== I79_003541 V-type proton ATPase catalytic subunit A in Cricetulus griseus ==

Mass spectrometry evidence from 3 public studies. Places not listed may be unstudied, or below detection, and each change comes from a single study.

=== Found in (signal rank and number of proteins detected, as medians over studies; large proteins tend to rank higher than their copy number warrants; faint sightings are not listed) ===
CHO cells: rank 260 of 1100 (1 study)
V79 cells: rank 410 of 2200 (1 study)

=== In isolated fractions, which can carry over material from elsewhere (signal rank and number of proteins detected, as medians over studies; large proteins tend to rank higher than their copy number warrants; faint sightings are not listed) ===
CHO cells, subcellular fractions pooled: rank 460 of 4600 (1 study)